== Protein abundance in Helicobacter pylori ATCC 43504 cultured in broth with a DMSO vehicle (1 to 344 of 2757) ==

Helicobacter pylori ATCC 43504, a cagA- and vacA-positive strain, was grown in liquid broth with 10% fetal bovine serum under microaerobic conditions for 24 h with DMSO as a vehicle control. Whole bacterial pellets were washed, lysed in SDS and analysed by data-independent acquisition mass spectrometry. The sequence database pooled many H. pylori strain annotations, so one protein can appear under several strain-specific identifiers.

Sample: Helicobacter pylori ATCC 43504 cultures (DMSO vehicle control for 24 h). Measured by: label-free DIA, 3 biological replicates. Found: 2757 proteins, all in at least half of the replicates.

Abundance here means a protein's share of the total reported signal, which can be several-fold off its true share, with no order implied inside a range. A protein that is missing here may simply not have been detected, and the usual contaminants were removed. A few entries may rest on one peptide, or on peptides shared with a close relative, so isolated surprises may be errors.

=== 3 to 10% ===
gene_name	accession	protein
EC565_00545	A0A438Z9S0	Peroxiredoxin
ftnA	I9RE59	Ferritin
groL3	A0A377RNT5	Chaperonin GroEL
HPAKL86_00725	K7Y6K1	Alkyl hydroperoxide reductase
tsaA	Q5UC35	Alkyl hydroperoxide reducatase

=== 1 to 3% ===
gene	accession	protein
B0X38_05355	A0A024C5E9	Thioesterase
EPC71_06890	A0A5M8VVX4	Ferritin
EPC72_03420	A0A5M8VI44	Thioredoxin
F7207_01065	A0A7K1MSF5	DNA starvation/stationary phase protection protein
fldA	A0AAD1DAE6	Flavodoxin
groES	M7S5U8	Co-chaperonin GroES
ureA	K2L2A1	Urease subunit alpha
ureC	T1UA73	Urease subunit beta

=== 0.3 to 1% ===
symbol	accession	name
acpP	B5Z6T1	Acyl carrier protein
alpA	I9REC9	Adhesin
aroQ	A0A293TYE2	3-dehydroquinate dehydratase
B0X33_01690	B2RGB9	Polyisoprenoid-binding protein
DD756_02820	A0A496H7V4	Tumor necrosis factor alpha-inducing protein
dnaK	A0AAD1DA07	Chaperone protein DnaK
EC565_00430	A0A438Z9U6	DUF3944 domain-containing protein
EC574_00265	A0A438ZPB6	DNA starvation/stationary phase protection protein
EC594_07730	A0A439B129	Lipoprotein
fba	J0QT55	Fructose-1,6-bisphosphate aldolase, class II
fldA	A0A402E0N9	Flavodoxin
groEL	A0A060PZX0	Chaperonin GroEL
hofC	A0AAW4CQT9	Outer membrane beta-barrel protein HofC
HPATCC43504_00919	A0AAD1DBQ0	Zinc ABC transporter substrate-binding protein
hup	A0A2T6V272	DNA-binding protein HU
icd	F4D3E1	Isocitrate dehydrogenase
L933_01530	T2T4P4	Thioredoxin
lpp20	P0A0V0	LPP20 lipoprotein
pnp	A0AAD1DBD3	Polyribonucleotide nucleotidyltransferase
rpsG	A0A2T6TJS6	Small ribosomal subunit protein uS7
sodB	D7FCT9	Superoxide dismutase
tagD	Q9ZIQ5	Thiol peroxidase
tpx	M3R3I6	Thiol peroxidase
trxA	A0A1Q4J394	Thioredoxin
tufA	A0A402E170	Elongation factor Tu
ureB	B7U8J3	Urease subunit beta

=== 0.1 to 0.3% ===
gene	protein_id	protein
AA973_07275	A0A1A9HAZ1	Ubiquinol-cytochrome c chaperone domain-containing protein
ACM37_04330	A0A0L0QZN2	Citrate synthase
acnB	A0AAD1DB31	Aconitate hydratase B
adh	J0M3U9	Alcohol dehydrogenase
alpB	A0PAQ9	Adhesin
AM496_01385	A0A0M9W828	Uncharacterized protein
aroQ	B2USP3	3-dehydroquinate dehydratase
atpA	D0V5P1	ATP synthase F1 alpha subunit
atpD	A0A4Y4XLL4	ATP synthase subunit beta
B0X28_05510	A0A4Y4SJN8	Methyl-accepting chemotaxis protein
B0X28_05730	A0A4Y4SHV5	2-ketoisovalerate ferredoxin oxidoreductase
B0X28_07965	A0A4Y4SCV9	Peptidylprolyl isomerase
B0X29_04270	A0A024C0H7	Outer membrane protein
B0X29_05675	A0A4Y4SCT1	Flavodoxin
B0X38_05015	A0A0B2EYS3	DUF465 domain-containing protein
B0X61_05830	A0A2A6W0J9	Small ribosomal subunit protein bS1
BB415_04310	A0AAX0RP73	Tumor necrosis factor alpha-inducing protein
BGL75_05800	A0A1V3A6H2	Cytochrome c-553
bhuA_1	A0AAD1DAA1	Heme transporter BhuA
bipA	A0A2A6TKG7	Large ribosomal subunit assembly factor BipA
BZK18_00490	A0A1V3AQJ6	Sodium:calcium antiporter
C2R50_03925	A0A2T6VE41	Uncharacterized protein
C2R69_06400	A0A2T6V0S1	Peptidoglycan-binding protein
C2R72_00780	A0A2T6VXH2	Cytochrome bc complex cytochrome b subunit
C2R92_00505	A0A2R4LBF2	Cupin domain-containing protein
C2R92_07790	A0A2T6SLP5	Acyl-CoA thioesterase
cheY1	P71403	Chemotaxis protein CheY1
clpB	B5ZA30	Chaperone protein ClpB
clpX	A0AAD1DFI5	ATP-dependent Clp protease ATP-binding subunit ClpX
DD776_03110	A0A0B2E4T1	3-oxoacyl-[acyl-carrier-protein] reductase
DDP57_01070	A0A496EXN0	Peptidylprolyl isomerase
dsbC3	J0J7W0	Disulfide interchange protein DsbC
EC517_00010	A0A2R4LCN4	Peptidyl-prolyl cis-trans isomerase
EC517_04825	A0A024C1W0	NADH-quinone oxidoreductase subunit
EC527_05050	A0A438VP44	Outer membrane protein
ECC12_07830	A0A438PNQ7	Catalase-related peroxidase
ECC34_03820	A0A438S1S1	Campylobacter invasion antigen D C-terminal domain-containing protein
efp	A0A377ISQ1	Elongation factor P
EGV97_01560	A0A4Y4XH90	Polyisoprenoid-binding protein
EPC71_02370	A0A5M8VW03	DUF1104 domain-containing protein
EPC72_04065	A0A5M8VIF6	Neuraminyllactose-binding hemagglutinin
EPC80_01220	A0A2A6X6D9	Tumor necrosis factor alpha-inducing protein
F7212_02815	A0A6I4BQW0	YbhB/YbcL family Raf kinase inhibitor-like protein
fba	A0A024BYQ5	Fructose-bisphosphate aldolase
fumC	T5CD14	fumarate hydratase
fumC	A0AAD1DAA2	Fumarate hydratase class II
fusA	A0AAD1DBC9	Elongation factor G
grpE	A0AAD1DA22	Protein GrpE
hel	A0AAD1DDZ7	Lipoprotein E
hopQ	Q3KRX7	HopQ
hopV	Q9X749	27 kDa outer membrane protein
hopZ	A0A448UME4	Outer membrane protein HopZ
hopZ	B6JPA6	Outer membrane protein HopZ
horB	I9QTW6	Outer membrane protein HorB
hpaA	Q48244	Neuraminyllactose-binding hemagglutinin
HPAG1_1511	Q1CR44	Iron(III) ABC transporter, periplasmic iron-binding protein
HPAKL86_01675	K7YLX2	Phospholipid-binding protein
HPAKL86_03095	K7Y230	Two-component system regulatory protein
HPAKL86_05740	K7YAT4	NADP-dependent alcohol dehydrogenase
HPAKL86_07000	K7YBG0	Outer membrane protein 32
HPATCC43504_00204	A0AAD1G3A8	Helicobacter outer membrane protein
HPATCC43504_00619	A0AAD1DB43	Helicobacter outer membrane protein
HPATCC43504_00918	A0AAD1DAZ3	DUF1104 domain-containing protein
HPATCC43504_00994	A0AAD1DBT9	Neuraminyllactose-binding hemagglutinin
HPATCC43504_01105	A0AAD1G408	Helicobacter outer membrane protein
HPATCC43504_01146	A0AAD1DBN3	Uncharacterized protein
HPATCC43504_01196	A0AAD1G3T1	Neuraminyllactose-binding hemagglutinin
HPATCC43504_01278	A0AAD1DBL1	Outer membrane protein
HPATCC43504_01308	A0AAD1DBM1	Peptidase M16 inactive domain protein
HPATCC43504_01332	A0AAD1G488	Aminopeptidase
HPG27_1476	B5Z9G9	Ubiquinol cytochrome c oxidoreductase, cytochrome c1
HPSA20_0038	T1UA24	Universal stress family protein
HPSA20_0517	T1U8Q3	Catalase family protein
HPSJM_08070	E1PYK6	Iron(III) ABC transporter periplasmic iron-binding protein
htpG	A0AAD1DDU8	Chaperone protein HtpG
htrA	A0A126CJ01	HtrA
hugZ	A0A438R7V3	HugZ family heme oxygenase
hugZ	T1UAW9	Heme oxygenase, HugZ family
hydB	A0AAD1DAV4	Quinone-reactive Ni/Fe-hydrogenase large chain
hypB	A0A0B2ED04	Hydrogenase accessory protein HypB
jhp_1206	Q9ZJU2	Putative
K750_07905	R4Q8P8	DUF1104 domain-containing protein
L934_02640	T2SFV7	Disulfide interchange protein DsbC
L934_05030	T2SUF3	Membrane protein
mcp4	A0AAD1DDL0	Methyl-accepting chemotaxis protein 4
mcpS	A0AAD1DED0	Methyl-accepting chemotaxis protein McpS
msrAB	A0AAD1DDV9	Peptide methionine sulfoxide reductase MsrA
N202_02770	U4R7I2	X-Pro aminopeptidase
ndk	B6JKD1	Nucleoside diphosphate kinase
ndk	A0A439CB40	Nucleoside diphosphate kinase
omp9	A0A238GV66	Outer membrane protein 9
pdaA	A0A377IRT7	Polysaccharide deacetylase
pepA	A0AAD1DBJ6	Probable cytosol aminopeptidase
pepF1	A0AAD1DBB7	Oligoendopeptidase F, plasmid
pgk	A0AAD1DCF2	Phosphoglycerate kinase
porA	A0A7G1HRH0	Pyruvate flavodoxin oxidoreductase subunit alpha PorA
ppiA	J0CZ57	Peptidyl-prolyl cis-trans isomerase
rplB	P56030	Large ribosomal subunit protein uL2
rplE	V5NLI4	Large ribosomal subunit protein uL5
rplF	A0A024C0X1	Large ribosomal subunit protein uL6
rplI	K7YN66	Large ribosomal subunit protein bL9
rplL	B5Z8J6	Large ribosomal subunit protein bL12
rplN	B2UV72	Large ribosomal subunit protein uL14
rplU	B2USC7	Large ribosomal subunit protein bL21
rplY	A0A2A6YRN1	Large ribosomal subunit protein bL25
rpoD	A0AAD1DAU6	RNA polymerase sigma factor SigA
rpsH	A0A4Y4SP75	Small ribosomal subunit protein uS8
rpsI	A0A1V3BLD8	Small ribosomal subunit protein uS9
rpsJ	B2UV83	Small ribosomal subunit protein uS10
rpsS	B2UV78	Small ribosomal subunit protein uS19
scoA	O32639	3-oxoacid CoA-transferase, subunit A
srpA	A0AAD1DCC0	Catalase-related peroxidase
tpx	Q1CSK3	Thiol peroxidase
trxB	A0AAD1DC04	Thioredoxin reductase
tsf	A0AAD1G384	Elongation factor Ts
tuf	Q9ZK19	Elongation factor Tu
ureB	T2SPM2	Urease subunit beta
ureG	A0A438WGR1	Urease accessory protein UreG
yhdJ	A0AAD1DCA7	Methyltransferase

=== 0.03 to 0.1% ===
symbol	accession	description
AA973_00080	A0A1A9H953	Valyl-tRNA synthetase
AA973_04765	A0A1A9H938	Glutamate dehydrogenase
AA977_01315	A0A1A9HBM6	Chaperone protein ClpB
adk	A0A3S5A780	Adenylate kinase
AM496_00795	A0A0M8NTY0	Peptidyl-prolyl cis-trans isomerase
AM496_04965	A0A0M8NQM9	Sodium:calcium antiporter
AM496_05835	A0A0B2EUK4	RNA recognition motif
apt	A0A1A9HBZ4	Adenine phosphoribosyltransferase
aspS	T1UBS2	Aspartate--tRNA(Asp/Asn) ligase
atpA	C7BYB9	ATP synthase subunit alpha
atpG	T5D9L9	ATP synthase gamma chain
B0X28_05325	A0A4Y4SIZ3	Chemotaxis protein
B0X60_00370	A0A0B2DPB4	3-oxoacyl-[acyl-carrier-protein] synthase 2
B0X60_03710	A0A4Y4VS34	LPP20 lipofamily protein
B0X64_00075	A0A4Y4XPM2	2-oxoglutarate synthase subunit alpha
B0X64_00195	A0A4Y4XPD5	Hemolysin
B0X69_05415	A0A4Y4WWQ6	Outer membrane protein
BB395_04230	A0A2A6VXD1	histidine kinase
BB395_06765	A0A2A6VUY2	Glutathione hydrolase proenzyme
BB413_04635	A0A2A6XGW7	Lipoprotein
BB424_00225	A0A7Z1FRQ0	X-Pro aminopeptidase
BGL68_03855	A0A293T8D3	Sodium:calcium antiporter
BZK24_08280	A0A1V3BCA8	Aspartate ammonia-lyase
C2R54_04605	A0A2T6U504	thioredoxin-dependent peroxiredoxin
C2R69_02845	A0A0B2E6S9	YbhB/YbcL family Raf kinase inhibitor-like protein
C2R72_07490	A0A2T6V6S2	50S ribosomal protein L15
C2R76_04550	A0A2T6URV3	Acyl-CoA thioesterase
C2R81_02175	A0A2T6ST50	Glutathionylspermidine synthase
ccoO	K2K5U6	Cytochrome c oxidase, cbb3-type, subunit II
ccoP	A0AAD1G329	Cytochrome c oxidase subunit III
ccpA	A0A3S4YWB6	Cytochrome c551 peroxidase
cusR	A0A024C4T4	Chemotaxis protein CheY
CV728_02675	A0A518YEI8	Tautomerase
DB721_01545	A0A7Z6X7E0	DUF904 domain-containing protein
DD741_04000	A0A496GT05	Ni/Fe hydrogenase
DD776_06760	A0A496JB50	Rhodanese-like domain-containing protein
DDP37_00455	A0A496EW48	Valyl-tRNA synthetase
DDP37_03260	A0A496F5N5	DNA polymerase III subunit beta
DDP42_04535	A0A496EQ64	Nuclease
dnaN	A0AAD1DB75	DNA polymerase III subunit beta
EC517_04525	A0A438UDF5	50S ribosomal protein L3
EC543_03985	A0A438WNW0	Efflux RND transporter periplasmic adaptor subunit
EC543_06045	A0A438WL31	Outer membrane protein
EC578_07595	A0A2T6P9Q7	Tautomerase
EC590_00955	A0A439APP6	50S ribosomal protein L3
ECC12_05995	A0A438PRH2	Small ribosomal subunit protein bS1
ECC12_06125	A0A438PQV3	Pyruvate flavodoxin oxidoreductase subunit gamma
ECC19_03980	A0A2T6RQH6	S41 family peptidase
eda	A0AAD1G3U6	2-dehydro-3-deoxy-phosphogluconate aldolase
EDC85_04080	A0A439BP40	Histidine triad nucleotide-binding protein
edd	J0JFT8	Phosphogluconate dehydratase
eno	E1Q4B1	Enolase
EPC72_02200	A0A5M8VKP0	phospholipase D
EPC80_00420	A0A5M8WR18	Beta-lactamase
F7200_06730	A0A6I4BQR4	Nickel-dependent hydrogenase large subunit
F7220_06985	A0A6I4DHE4	ParA family protein
fabF	A0A402E019	3-oxoacyl-[acyl-carrier-protein] synthase 2
fabG	A0A438QJZ6	3-oxoacyl-[acyl-carrier-protein] reductase
fabI	A0A2T6NWS7	Enoyl-[acyl-carrier-protein] reductase
fabL	A0A0B2E5V3	7-alpha-hydroxysteroid dehydrogenase
fabZ	T5CL97	3-hydroxyacyl-[acyl-carrier-protein] dehydratase FabZ
frdA	J0QH18	succinate dehydrogenase
frdB	A0A0B2E0X2	Fumarate reductase iron-sulfur subunit
frdC	J0S1J8	Fumarate reductase cytochrome b subunit
frr	A0A5M8WGZ5	Ribosome-recycling factor
ftsH	K2L938	ATP-dependent zinc metalloprotease FtsH
fur	A0A293VCS2	Ferric iron uptake transcriptional regulator
ggt	J0FU54	Glutathione hydrolase proenzyme
ggt	A0AAD1DAH1	Glutathione hydrolase proenzyme
glnA	T5D8H8	Glutamine synthetase
gltA	A0AAD1G3B4	Citrate synthase
greA	V5NNX1	Transcription elongation factor GreA
guaB	A0AAE7P7F9	Inosine-5'-monophosphate dehydrogenase
gyrA	A0A2T6TLD2	DNA gyrase subunit A
hcpA_1	A0AAD1DB13	Beta-lactamase
hemC	A0A448UNA3	Porphobilinogen deaminase
hemE	A0A1V3BJV4	Uroporphyrinogen decarboxylase
HG562_02535	A0AAE7P7B4	Catalase-related peroxidase
hisS	C7C095	Histidine--tRNA ligase
HK440_01415	A0AAE7DTW1	Lipoprotein
HMPREF0462_0151	F4D3G1	Lipoprotein
hndD	A0AAD1DAZ7	NADP-reducing hydrogenase subunit HndC
HPAKL86_03995	K7YN81	CopG family transcriptional regulator
HPAKL86_05240	K7YNZ3	Glutathione hydrolase proenzyme
HPATCC43504_00146	A0AAD1G2V5	Cytochrome c
HPATCC43504_00169	A0AAD1DAD7	Corrinoid ABC transporter substrate-bindingprotein
HPATCC43504_00323	A0AAD1DBX4	DUF1104 domain-containing protein
HPATCC43504_00382	A0AAD1DA60	Cell division protein ZipA
HPATCC43504_00727	A0AAD1DB47	Cag pathogenicity island protein Cag1
HPATCC43504_00788	A0AAD1DCR5	2-oxoglutarate-acceptor oxidoreductase subunitOorC
HPATCC43504_00854	A0AAD1DBW6	Peptidase M16 inactive domain protein
HPATCC43504_01104	A0AAD1G469	Helicobacter outer membrane protein
HPATCC43504_01421	A0AAD1G418	Poly E-rich protein
HPATCC43504_01425	A0AAD1DFF4	Pyridoxamine 5'-phosphate oxidase
HPATCC43504_01515	A0AAD1DFH8	Disulfide isomerase/thiol-disulfide oxidase
HPATCC43504_01517	A0AAD1DCN1	Helicobacter outer membrane protein
HPG27_13	B5Z6D5	Valyl-tRNA synthetase
HPHPH5B_1335	I9YAW5	Pyridine nucleotide-disulfide oxidoreductase family protein
HPHPP13_0387	I9WWL4	Chaperone protein ClpB
HPHPP23_0069	J0QRX5	Type I restriction enzyme endonuclease subunit
HPHPP23_0873	I9XA26	Uncharacterized protein
HPIN_02005	E8QF78	Putative serine protease, peptidase S1C HrtA/DegP2/Q/S family putative signal peptide
HPNQ4044_1289	J0JBD0	Zinc ribbon domain-containing protein
HPOKI112_01125	X2HWS8	Chemotaxis protein CheY
HPSA_06585	E8QTJ2	Biopolymer transport protein
HPSH169_05270	A0A0E0WD77	DUF904 domain-containing protein
HPSH169_07390	A0A0E0WDC6	Outer membrane protein HopK
HPSJM_05785	E1Q0N0	Thioredoxin reductase
HP_0135	P64655	Uncharacterized protein HP_0135
L930_05275	T2T4G1	citrate synthase (unknown stereospecificity)
lpxA	I0EJX3	Acyl-[acyl-carrier-protein]--UDP-N-acetylglucosamine O-acyltransferase
lutC	A0AAD1DDN1	Lactate utilization protein C
luxS	A0A496H997	S-ribosylhomocysteine lyase
mdaB	A0AAD1DBR1	Modulator of drug activity B
mdaB	A0AAN1EAN1	Modulator of drug activity B
metG	A0AAD1DBW3	Methionine--tRNA ligase
metK	K2KIV6	S-adenosylmethionine synthase
minD_1	A0AAD1G347	Iron-sulfur cluster carrier protein
mqo	A0A5M8WPD2	Probable malate:quinone oxidoreductase
mreB	A0A0E0WDX0	Cell shape-determining protein MreB
N199_03430	A0AAV3JQ09	Fumarate reductase
N199_04415	A0AAV3JT67	2-oxoglutarate ferredoxin oxidoreductase subunit beta
N403_07395	T5CET9	DNA polymerase III subunit beta
N409_05890	T5DDN0	Sodium:calcium antiporter
N411_03755	T5CRH5	Membrane protein
nuoD	A0AAD1DAN5	NADH-quinone oxidoreductase subunit D
NY40_0083	A0A060PRD5	Pyruvate ferredoxin oxidoreductase subunit beta
oorA	I9QIQ9	2-oxoglutarate oxidoreductase OorA subunit
OUI_1295	K2L5E2	Rhodanese-like domain protein
OUM_0319	K2LQZ0	Glutathionylspermidine synthase preATP-grasp family protein
OUM_0353	K2KWM9	Chaperone protein ClpB
porD	J0QCV1	Pyruvate ferrodoxin oxidoreductase
ppa	A0AAD1DAW7	Inorganic pyrophosphatase
ppiA	I9T695	Peptidyl-prolyl cis-trans isomerase
ppsA	A0AAD1DAR1	Phosphoenolpyruvate synthase
prc	I9TEV7	Carboxyl-terminal processing protease
Q9R4J2	Q9R4J2	31 kDa major NONSELECTIVE porin protein
recA	A0A2T6VFN0	Protein RecA
recA	A0A5M8W0W8	Protein RecA
rho	A0AAD1G3P6	Transcription termination factor Rho
rocA	A0AAD1G3C2	L-glutamate gamma-semialdehyde dehydrogenase
rpe	A0AAD1DBI4	Ribulose-phosphate 3-epimerase
rplA	A0AAD1G398	Large ribosomal subunit protein uL1
rplD	Q9ZJR5	Large ribosomal subunit protein uL4
rplJ	C7C0A4	Large ribosomal subunit protein uL10
rplK	B2UUW4	Large ribosomal subunit protein uL11
rplM	A0A0L0PVF4	Large ribosomal subunit protein uL13
rplO	A0A438UDK2	Large ribosomal subunit protein uL15
rplP	B2UV75	Large ribosomal subunit protein uL16
rplQ	B2UV55	Large ribosomal subunit protein bL17
rplQ	K2JXY6	Large ribosomal subunit protein bL17
rplR	A0A2T6VPU5	Large ribosomal subunit protein uL18
rplR	A0A402DZ60	Large ribosomal subunit protein uL18
rplS	B2UUQ6	Large ribosomal subunit protein bL19
rplT	K2JEU6	Large ribosomal subunit protein bL20
rplV	A0A6I4D4F6	Large ribosomal subunit protein uL22
rplW	B2UV80	Large ribosomal subunit protein uL23
rpoA	A0A0B2E4L0	DNA-directed RNA polymerase subunit alpha
rpoB	A0A387L9G4	Multifunctional fusion protein
rpoC	A0A293T001	Multifunctional fusion protein
rpsB	A0A2A6VXB7	Small ribosomal subunit protein uS2
rpsC	T0F4R9	Small ribosomal subunit protein uS3
rpsD	Q1CRW6	Small ribosomal subunit protein uS4
rpsE	B2UV65	Small ribosomal subunit protein uS5
rpsF	J0JV18	Small ribosomal subunit protein bS6
rpsG	B6JN35	Small ribosomal subunit protein uS7
rpsI	B2URR4	Small ribosomal subunit protein uS9
rpsK	B5Z8U4	Small ribosomal subunit protein uS11
rpsL	I9YW43	Small ribosomal subunit protein uS12
rpsM	A0A1W0VN94	Small ribosomal subunit protein uS13
rpsN	A0A2A6SCV4	Small ribosomal subunit protein uS14
rpsO	A0AAD1DFC1	Small ribosomal subunit protein uS15
rpsQ	A0A1A9HG29	Small ribosomal subunit protein uS17
rpsR	B5Z8P0	Small ribosomal subunit protein bS18
scoB	A0A0B2E4K0	CoA transferase subunit B
speE	A0AAD1G454	Polyamine aminopropyltransferase
thlA	A0AAD1DAX2	Acetyl-CoA acetyltransferase
tig	A0A2A6U6I1	Trigger factor
tig	A0A2T6VKM0	Trigger factor
tsf	A0AAW8XDQ6	Translation elongation factor Ts
typA	A0AAD1G4D6	Large ribosomal subunit assembly factor BipA
U064_0509	V5NLY2	Chemotaxis protein
ureH	A0AAD1G3C7	Urease accessory protein UreH
vapD	A0A2R4LCI1	Endoribonuclease VapD
yajC	A0A024C2Y4	Preprotein translocase subunit YajC
yajC	A0A2T6SYU0	Preprotein translocase subunit YajC

Antioxidant defence proteins dominate the top of the list: peroxiredoxin, alkyl hydroperoxide reductase, several thioredoxins, thiol peroxidase, ferritin, superoxide dismutase and Dps-like starvation proteins. This fits a microaerophile that copes with oxygen stress. The urease structural subunits UreA and UreB are also among the most abundant proteins, as expected for this organism, alongside the GroEL/GroES and DnaK chaperones and the adhesins AlpA and AlpB.